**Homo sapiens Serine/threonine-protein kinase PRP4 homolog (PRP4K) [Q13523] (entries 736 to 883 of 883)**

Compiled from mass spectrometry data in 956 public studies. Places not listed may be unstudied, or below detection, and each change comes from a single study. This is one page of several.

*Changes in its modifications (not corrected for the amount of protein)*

S20 phosphorylation (Q13523): human RPE1 epithelial cells; DYRK1B-SFB overexpression (doxycycline, 36 h) vs DYRK1B control line: 1.4× lower (n=2)
S20 phosphorylation (Q13523): human pluripotent stem cells differentiating into cerebral organoids; 4 days vs 0 min of differentiation: 1.6× higher (n=4)
S20 phosphorylation (Q13523): human SW-480 colorectal adenocarcinoma cells; LB-100 (4 µM, 12 h) vs untreated: 2.4× lower (n=4)
S20 phosphorylation (Q13523): human SW837 colorectal cancer cells; MRTX1257 (24 h) vs DMSO: 1.4× higher (n=4)
S20 and/or S23 phosphorylation (Q13523): mononuclear cells from acute myeloid leukemia patient blood, snap-frozen; overnight delay vs direct processing, both snap-frozen: 2.1× lower (n=2)
S20 and/or S23 phosphorylation (Q13523): human retinal pigment epithelial cells; USP7 inhibitor (4 h) vs untreated: 1.3× lower (n=2)
S20 and/or S23 phosphorylation (Q13523): human retinal pigment epithelial cells; okadaic acid vs untreated: 1.5× lower (n=3)
S23 phosphorylation (Q13523): human 5637 bladder cancer cells; hypoxia and glucose deprivation vs normoxia and glucose-replete: 2.3× higher (n=3)
S23 phosphorylation (Q13523): human OVCAR5 ovarian cancer cells; cisplatin for 24 h vs untreated, V5 control cells: 3× higher (n=4)
S23 phosphorylation (Q13523): human OVCAR5 ovarian cancer cells; cisplatin for 24 h vs untreated, V5-CT45 cells: 3.7× higher (n=4)
S23 phosphorylation (Q13523): human pluripotent stem cells differentiating into cerebral organoids; 4 days vs 0 min of differentiation: 1.3× higher (n=4)
S232 phosphorylation (Q13523): human PANC-1 pancreatic carcinoma cells; vvDD-IL2 vaccinia virus infection vs mock: 1.6× higher (n=4)
S239 phosphorylation (Q13523): human MIA PaCa-2 pancreatic cancer cells; MRTX1257 (24 h) vs DMSO: 1.6× higher (n=4)
S239 phosphorylation (Q13523): human SW837 colorectal cancer cells; MRTX1257 (24 h) vs DMSO: 2× higher (n=4)
S239 phosphorylation (Q13523): human SW837 colorectal cancer cells; MRTX1257 (72 h) vs DMSO: 2.9× higher (n=4)
S239 and/or S241 phosphorylation (Q13523): human OVCAR5 ovarian cancer cells; cisplatin for 24 h vs untreated, V5-CT45 cells: quantified only in CT45 cisplatin 24h (n=4)
S239 and/or S241 phosphorylation (Q13523): human retinal pigment epithelial cells; okadaic acid vs untreated: 1.5× lower (n=3)
S241 phosphorylation (Q13523): human NCI-H358 lung cancer cells; MRTX1257 (24 h) vs DMSO: 1.3× higher (n=4)
S241 phosphorylation (Q13523): human NCI-H358 lung cancer cells; MRTX1257 (72 h) vs DMSO: 1.4× higher (n=4)
S257 phosphorylation (Q13523): human PANC-1 pancreatic carcinoma cells; vvDD-IL2 vaccinia virus infection vs mock: 1.6× higher (n=4)
S257 phosphorylation (Q13523): human retinal pigment epithelial cells; USP7 inhibitor (2 h) vs untreated: 1.4× lower (n=3)
S257 phosphorylation (Q13523): human retinal pigment epithelial cells; okadaic acid vs untreated: 1.7× lower (n=3)
S257 phosphorylation (Q13523): human skin-derived mast cells cultured from skin; SCF (8 min) vs untreated: 3.1× higher (n=3)
S257 phosphorylation (Q13523): human skin-derived mast cells cultured from skin; SCF (30 min) vs untreated: 5.2× higher (n=3)
S257 phosphorylation (Q13523): human skin-derived mast cells cultured from foreskin tissue; SCF (8 min) vs untreated: 3.1× higher (n=3)
S257 phosphorylation (Q13523): human skin-derived mast cells cultured from foreskin tissue; SCF (30 min) vs untreated: 5.2× higher (n=3)
S277 phosphorylation (Q13523): human 59M ovarian cancer cells; CT45 siRNA vs control siRNA, carboplatin: 1.8× lower (n=4)
S277 phosphorylation (Q13523): human HMEC-1 microvascular endothelial cells; calcium ionophore-derived EVs (30 min) vs PBS: 3× lower (n=3)
S277 phosphorylation (Q13523): human retinal pigment epithelial cells; okadaic acid vs untreated: 1.6× lower (n=3)
S277 phosphorylation (Q13523): human RPE1 epithelial cells; DYRK1B-SFB overexpression (doxycycline, 36 h) vs DYRK1B control line: 2× higher (n=2)
S277 phosphorylation (Q13523): differentiated human SGBS adipocytes at day 12 vs human SGBS preadipocytes; differentiated adipocytes (solvent) vs preadipocytes: 8.9× higher (n=4)
S277 phosphorylation (Q13523): human skin-derived mast cells cultured from skin; SCF (30 min) vs untreated: 2.3× lower (n=3)
S277 phosphorylation (Q13523): human skin-derived mast cells cultured from foreskin tissue; SCF (30 min) vs untreated: 2.3× lower (n=3)
S277 phosphorylation (Q13523): human SW-480 colorectal adenocarcinoma cells; LB-100 (4 µM, 12 h) vs untreated: 1.5× lower (n=4)
S292 phosphorylation (Q13523): human 59M ovarian cancer cells; CT45 siRNA vs control siRNA, untreated: 2× higher (n=4)
S292 phosphorylation (Q13523): human NCI-H358 lung cancer cells; MRTX1257 (72 h) vs DMSO: 1.6× higher (n=4)
S292 phosphorylation (Q13523): human MIA PaCa-2 pancreatic cancer cells; MRTX1257 (24 h) vs DMSO: 1.8× higher (n=4)
S292 phosphorylation (Q13523): human PANC-1 pancreatic carcinoma cells; vvDD-IL2 vaccinia virus infection vs mock: 1.4× higher (n=4)
S292 phosphorylation (Q13523): human retinal pigment epithelial cells; USP7 inhibitor (4 h) vs untreated: 1.5× higher (n=2)
S292 phosphorylation (Q13523): human skin-derived mast cells cultured from skin; SCF (8 min) vs untreated: 1.6× lower (n=3)
S292 phosphorylation (Q13523): human skin-derived mast cells cultured from foreskin tissue; SCF (8 min) vs untreated: 1.6× lower (n=3)
S292 phosphorylation (Q13523): human SW837 colorectal cancer cells; MRTX1257 (24 h) vs DMSO: 2× higher (n=4)
S292 phosphorylation (Q13523): human SW837 colorectal cancer cells; MRTX1257 (72 h) vs DMSO: 1.9× higher (n=4)
S292 and/or S294 phosphorylation (Q13523): human OVCAR5 ovarian cancer cells; cisplatin for 24 h vs untreated, V5 control cells: 2.3× higher (n=4)
S294 phosphorylation (Q13523): human NCI-H358 lung cancer cells; MRTX1257 (24 h) vs DMSO: 1.6× higher (n=4)
S294 phosphorylation (Q13523): human NCI-H358 lung cancer cells; MRTX1257 (72 h) vs DMSO: 1.6× higher (n=4)
S294 phosphorylation (Q13523): human MIA PaCa-2 pancreatic cancer cells; MRTX1257 (24 h) vs DMSO: 1.8× higher (n=4)
S294 phosphorylation (Q13523): human MM.1S multiple myeloma cells; 18 nM carfilzomib (24 h) vs DMSO: 12× higher (n=3)
S294 phosphorylation (Q13523): human MM.1S multiple myeloma cells; z-VAD-FMK added to carfilzomib vs carfilzomib alone: 5.1× lower (n=3)
S294 phosphorylation (Q13523): human skin-derived mast cells cultured from skin; SCF (8 min) vs untreated: 1.6× lower (n=3)
S294 phosphorylation (Q13523): human skin-derived mast cells cultured from foreskin tissue; SCF (8 min) vs untreated: 1.6× lower (n=3)
S294 phosphorylation (Q13523): human SW837 colorectal cancer cells; MRTX1257 (24 h) vs DMSO: 1.8× higher (n=4)
S294 phosphorylation (Q13523): human SW837 colorectal cancer cells; MRTX1257 (72 h) vs DMSO: 2.8× higher (n=4)
S32 phosphorylation (Q13523): human OVCAR5 ovarian cancer cells; cisplatin for 24 h vs untreated, V5 control cells: 4.5× higher (n=4)
S32 phosphorylation (Q13523): human OVCAR5 ovarian cancer cells; cisplatin for 24 h vs untreated, V5-CT45 cells: 5.8× higher (n=4)
S328 and/or S330 phosphorylation (Q13523): human 59M ovarian cancer cells; CT45 siRNA vs control siRNA, carboplatin: 2.2× higher (n=4)
S341 phosphorylation (Q13523): human PANC-1 pancreatic carcinoma cells; vvDD-IL2 vaccinia virus infection vs mock: 1.5× higher (n=4)
S349 phosphorylation (Q13523): human PANC-1 pancreatic carcinoma cells; vvDD-IL2 vaccinia virus infection vs mock: 1.5× higher (n=4)
S354 and/or S356 phosphorylation (Q13523): human HMEC-1 microvascular endothelial cells; calcium ionophore-derived EVs (30 min) vs PBS: 1.7× lower (n=3)
S354 and/or S356 phosphorylation (Q13523): human MCF-7 breast cancer cells; FGF4 (1 h) vs untreated: 13× higher (n=3)
S354 and/or S356 phosphorylation (Q13523): human retinal pigment epithelial cells; okadaic acid vs untreated: 1.4× lower (n=3)
S354 and/or S356 phosphorylation (Q13523): differentiated human SGBS adipocytes at day 12; 2 µM rosiglitazone vs solvent control: 3× lower (n=4)
S354 and/or S356 phosphorylation (Q13523): differentiated human SGBS adipocytes at day 12 vs human SGBS preadipocytes; differentiated adipocytes (solvent) vs preadipocytes: quantified only in solvent (n=4)
S356 phosphorylation (Q13523): human SW837 colorectal cancer cells; MRTX1257 (72 h) vs DMSO: 3.1× higher (n=4)
S366 phosphorylation (Q13523): human DLD-1 cells; 10% serum (10 min) vs untreated: 3.4× lower (n=4)
S366 phosphorylation (Q13523): human ML-1 cells; 10% serum (10 min) vs untreated: 2× lower (n=4)
S366 phosphorylation (Q13523): human PANC-1 pancreatic carcinoma cells; vvDD-IL2 vaccinia virus infection vs mock: 1.6× higher (n=4)
S366 phosphorylation (Q13523): human SW837 colorectal cancer cells; MRTX1257 (72 h) vs DMSO: 2.3× higher (n=4)
S366 and/or S368 phosphorylation (Q13523): human 59M ovarian cancer cells; CT45 siRNA vs control siRNA, untreated: 1.8× higher (n=4)
S366 and/or S368 phosphorylation (Q13523): human retinal pigment epithelial cells; okadaic acid vs untreated: 1.3× lower (n=3)
S368 phosphorylation (Q13523): human HCT116 cells; Salmonella infection (2 h) vs uninfected: 1.8× higher (n=3)
S368 phosphorylation (Q13523): human ML-1 cells; 10% serum (10 min) vs untreated: 2× lower (n=4)
S368 phosphorylation (Q13523): human MM.1S multiple myeloma cells; z-VAD-FMK added to carfilzomib vs carfilzomib alone: 3.8× lower (n=3)
S368 phosphorylation (Q13523): human PANC-1 pancreatic carcinoma cells; vvDD-IL2 vaccinia virus infection vs mock: 1.5× higher (n=4)
S368 phosphorylation (Q13523): human SW837 colorectal cancer cells; MRTX1257 (72 h) vs DMSO: 2.2× higher (n=4)
S376 phosphorylation (Q13523): human PANC-1 pancreatic carcinoma cells; vvDD-IL2 vaccinia virus infection vs mock: 1.6× higher (n=4)
S379 phosphorylation (Q13523): human PANC-1 pancreatic carcinoma cells; vvDD-IL2 vaccinia virus infection vs mock: 1.5× higher (n=4)
S379 and/or S383 phosphorylation (Q13523): human retinal pigment epithelial cells; USP7 inhibitor (2 h) vs untreated: 1.5× lower (n=3)
S379 and/or S383 phosphorylation (Q13523): human retinal pigment epithelial cells; USP7 inhibitor (4 h) vs untreated: 1.9× lower (n=2)
S379 and/or S383 phosphorylation (Q13523): human retinal pigment epithelial cells; okadaic acid vs untreated: 2.6× lower (n=3)
S381 phosphorylation (Q13523): human retinal pigment epithelial cells; okadaic acid vs untreated: 2.3× lower (n=3)
S387 phosphorylation (Q13523): human NCI-H358 lung cancer cells; MRTX1257 (24 h) vs DMSO: 1.4× higher (n=4)
S387 phosphorylation (Q13523): human MCF-7 breast cancer cells; FGF4 (1 h) vs untreated: 2.4× higher (n=3)
S387 phosphorylation (Q13523): human retinal pigment epithelial cells; okadaic acid vs untreated: 2.2× lower (n=3)
S394 and/or S396 phosphorylation (Q13523): human PANC-1 pancreatic carcinoma cells; vvDD-IL2 vaccinia virus infection vs mock: 1.6× higher (n=4)
S427 phosphorylation (Q13523): human HaCaT cells; 10% serum (10 min) vs untreated: 7.5× lower (n=4)
S427 phosphorylation (Q13523): human ML-1 cells; 10% serum (10 min) vs untreated: 4.7× lower (n=4)
S427 phosphorylation (Q13523): human retinal pigment epithelial cells; okadaic acid vs untreated: 1.3× lower (n=3)
S431 phosphorylation (Q13523): human OVCAR5 ovarian cancer cells; cisplatin for 24 h vs untreated, V5-CT45 cells: 1.9× higher (n=4)
S431 phosphorylation (Q13523): human OVCAR-8 ovarian cancer cells; brigatinib (2.5 µM, 24 h) vs untreated: 1.7× higher (n=3)
S431 phosphorylation (Q13523): human retinal pigment epithelial cells; okadaic acid vs untreated: 1.3× lower (n=3)
S431 phosphorylation (Q13523): human RPE1 epithelial cells; DYRK1B-SFB overexpression (doxycycline, 36 h) vs DYRK1B control line: 1.3× lower (n=2)
S431 phosphorylation (Q13523): human SW-480 colorectal adenocarcinoma cells; LB-100 (4 µM, 12 h) vs untreated: 1.7× lower (n=4)
S437 phosphorylation (Q13523): human A549 cells; HBSS starvation (1 h) vs fed DMEM: 1.7× lower (n=6)
S437 phosphorylation (Q13523): human OVCAR-8 ovarian cancer cells; brigatinib (2.5 µM, 24 h) vs untreated: 2.1× higher (n=3)
S437 phosphorylation (Q13523): differentiated human SGBS adipocytes at day 12 vs human SGBS preadipocytes; differentiated adipocytes (solvent) vs preadipocytes: 2.2× higher (n=4)
S437 phosphorylation (Q13523): human skin-derived mast cells cultured from skin; SCF (8 min) vs untreated: 2.5× lower (n=3)
S437 phosphorylation (Q13523): human skin-derived mast cells cultured from skin; SCF (30 min) vs untreated: 2.4× lower (n=3)
S437 phosphorylation (Q13523): human skin-derived mast cells cultured from foreskin tissue; SCF (8 min) vs untreated: 2.5× lower (n=3)
S437 phosphorylation (Q13523): human skin-derived mast cells cultured from foreskin tissue; SCF (30 min) vs untreated: 2.4× lower (n=3)
S437 phosphorylation (Q13523): human SW-480 colorectal adenocarcinoma cells; LB-100 (4 µM, 12 h) vs untreated: 1.6× lower (n=4)
S437 phosphorylation (Q13523): human SW837 colorectal cancer cells; MRTX1257 (24 h) vs DMSO: 1.7× higher (n=4)
S437 phosphorylation (Q13523): human SW837 colorectal cancer cells; MRTX1257 (72 h) vs DMSO: 2.2× higher (n=4)
S437 phosphorylation (Q13523): human U251 glioblastoma cells; 10 µM ALGERNON (72 h) vs untreated: 1.8× lower (n=4)
S569 phosphorylation (Q13523): human A549 cells; HBSS starvation (1 h) vs fed DMEM: 3.7× lower (n=6)
S578 phosphorylation (Q13523): human A549 cells; HBSS starvation (1 h) vs fed DMEM: 2.2× lower (n=6)
S578 phosphorylation (Q13523): human MM.1S multiple myeloma cells; z-VAD-FMK added to carfilzomib vs carfilzomib alone: 4.3× lower (n=3)
S578 phosphorylation (Q13523): human OVCAR5 ovarian cancer cells; cisplatin for 24 h vs untreated, V5 control cells: 3.3× higher (n=4)
S578 phosphorylation (Q13523): human OVCAR5 ovarian cancer cells; cisplatin for 24 h vs untreated, V5-CT45 cells: 2.8× higher (n=4)
S578 phosphorylation (Q13523): orthotopic xenograft tumours of human HPAF-II pancreatic cancer cells in NSG mice; ETC-159 (56 h) vs vehicle: 2.3× lower (n=5)
S578 and/or S580 phosphorylation (Q13523): human iPSC-derived alveolar epithelial type 2 cells carrying doxycycline-inducible KRAS G12D; doxycycline-induced KRAS G12D vs vehicle: 2.1× lower (n=4)
S578 and/or S580 phosphorylation (Q13523): human Jurkat T cells; activation for 6 h vs unstimulated: 1.9× higher (n=3)
S578 and/or S580 phosphorylation (Q13523): human Jurkat T cells; activation for 18 h vs unstimulated: 1.7× higher (n=3)
S578 and/or S580 phosphorylation (Q13523): human retinal pigment epithelial cells; USP7 inhibitor (4 h) vs untreated: 1.6× lower (n=2)
S578 and/or S580 phosphorylation (Q13523): human SW-480 colorectal adenocarcinoma cells; LB-100 (4 µM, 12 h) vs untreated: 1.6× lower (n=4)
S580 phosphorylation (Q13523): human A549 cells; HBSS starvation (1 h) vs fed DMEM: 2.7× lower (n=6)
S580 phosphorylation (Q13523): human MM.1S multiple myeloma cells; z-VAD-FMK added to carfilzomib vs carfilzomib alone: 7.6× lower (n=3)
S580 phosphorylation (Q13523): human OVCAR5 ovarian cancer cells; cisplatin for 24 h vs untreated, V5 control cells: 3.1× higher (n=4)
S580 phosphorylation (Q13523): human OVCAR5 ovarian cancer cells; cisplatin for 24 h vs untreated, V5-CT45 cells: 2.6× higher (n=4)
S60 phosphorylation (Q13523): human pluripotent stem cells differentiating into cerebral organoids; 8 days vs 0 min of differentiation: 1.5× higher (n=4)
S606 phosphorylation (Q13523): human HaCaT cells; 10% serum (10 min) vs untreated: 25× higher (n=4)
S636 phosphorylation (Q13523): differentiated human SGBS adipocytes at day 12; 2 µM rosiglitazone vs solvent control: 2.4× higher (n=4)
S852 phosphorylation (Q13523): differentiated human SGBS adipocytes at day 12; 2 µM rosiglitazone vs solvent control: 9.3× higher (n=4)
S852 phosphorylation (Q13523): human SW-480 colorectal adenocarcinoma cells; LB-100 (4 µM, 12 h) vs untreated: quantified only in untreated (n=4)
S87 phosphorylation (Q13523): human Jurkat T cells; activation for 15 min vs unstimulated: 3.4× higher (n=3)
S87 phosphorylation (Q13523): human Jurkat T cells; activation for 6 h vs unstimulated: 4.4× higher (n=3)
S87 phosphorylation (Q13523): human Jurkat T cells; activation for 18 h vs unstimulated: 3.2× higher (n=3)
S87 phosphorylation (Q13523): primary human monocyte-derived macrophages differentiated in vitro from blood CD14+ monocytes; M2a (M-CSF, then IL-4 and IL-13) vs M1 (GM-CSF, then LPS and IFN-γ): 4.8× lower (n=4)
S87 phosphorylation (Q13523): human pluripotent stem cells differentiating into cerebral organoids; 4 days vs 0 min of differentiation: 1.4× higher (n=4)
S93 phosphorylation (Q13523): human HMEC-1 microvascular endothelial cells; cardiac progenitor cell EVs (30 min) vs PBS: 2× higher (n=3)
S93 phosphorylation (Q13523): human Jurkat T cells; activation for 15 min vs unstimulated: 4.4× higher (n=3)
S93 phosphorylation (Q13523): human Jurkat T cells; activation for 6 h vs unstimulated: 5.6× higher (n=3)
S93 phosphorylation (Q13523): human Jurkat T cells; activation for 18 h vs unstimulated: 4.4× higher (n=3)
S93 phosphorylation (Q13523): human OVCAR5 ovarian cancer cells; cisplatin for 24 h vs untreated, V5 control cells: 1.6× higher (n=4)
S93 phosphorylation (Q13523): human OVCAR5 ovarian cancer cells; cisplatin for 24 h vs untreated, V5-CT45 cells: 2× higher (n=4)
S93 phosphorylation (Q13523): human pluripotent stem cells differentiating into cerebral organoids; 4 days vs 0 min of differentiation: 1.3× higher (n=4)
T439 phosphorylation (Q13523): human PANC-1 pancreatic carcinoma cells; vvDD-IL2 vaccinia virus infection vs mock: 1.4× higher (n=4)
T847 phosphorylation (Q13523): differentiated human SGBS adipocytes at day 12; 2 µM rosiglitazone vs solvent control: 6.9× higher (n=4)
Y849 phosphorylation (Q13523): human K562 chronic myeloid leukemia cells and their imatinib-resistant derivative ImR; imatinib vs untreated in K562: 2.2× higher (n=4)
Y849 phosphorylation (Q13523): human MDA-MB-231 breast cancer cells; 500 nM HSND80 (4 h) vs DMSO: 1.7× higher (n=4)
Y849 phosphorylation (Q13523): human OVCAR5 ovarian cancer cells; cisplatin for 24 h vs untreated, V5-CT45 cells: 2.4× lower (n=4)
Y849 phosphorylation (Q13523): differentiated human SGBS adipocytes at day 12; 2 µM rosiglitazone vs solvent control: 6.8× higher (n=4)
Y849 phosphorylation (Q13523): differentiated human SGBS adipocytes at day 12 vs human SGBS preadipocytes; differentiated adipocytes (solvent) vs preadipocytes: 8× lower (n=4)
Y849 phosphorylation (Q13523): human SW-480 colorectal adenocarcinoma cells; LB-100 (4 µM, 12 h) vs untreated: 1.5× lower (n=4)
Y849 phosphorylation (Q13523): human SW837 colorectal cancer cells; MRTX1257 (72 h) vs DMSO: 1.4× lower (n=4)
Y849 phosphotyrosine (Q13523): human TMD8 lymphoma cells expressing BTK; BTK L528W vs wild-type BTK, both DMSO-treated: 1.8× higher (n=2)
Y849 phosphotyrosine (Q13523): human TMD8 lymphoma cells expressing BTK; pirtobrutinib vs DMSO in wild-type BTK cells: 2.9× higher (n=2)
Y849 phosphotyrosine (Q13523): human TMD8 lymphoma cells expressing BTK; pirtobrutinib vs DMSO in BTK L528W cells: 1.8× higher (n=3)